vps-15, Related to yeast Vacuolar Protein Sorting factor, Caenorhabditis elegans

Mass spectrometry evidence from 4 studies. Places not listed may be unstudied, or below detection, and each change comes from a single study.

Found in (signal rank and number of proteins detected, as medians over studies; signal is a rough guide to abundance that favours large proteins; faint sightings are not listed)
* whole animal — #3900 of 6000 (1 study)
* young adult — #3700 of 5400 (1 study)

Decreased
* UV-B (60 mJ/cm2, 6 h) vs mock treatment [whole L1 larvae of Caenorhabditis elegans (wild type N2)]: 1.8-fold (n=5)
* UV-B (60 mJ/cm2, 6 h) vs mock treatment [whole L1 larvae of Caenorhabditis elegans lin-52(n771) mutants]: 1.6-fold (n=5)
* added Hsp16.2 vs no added chaperone [insoluble fraction of lysate from non-synchronized hsp-17 deletion Caenorhabditis elegans heated at 37 °C]: quantified only in lysate alone (n=4)
* added Sip1 vs no added chaperone [insoluble fraction of lysate from non-synchronized hsp-17 deletion Caenorhabditis elegans heated at 37 °C]: 2.4-fold (n=4)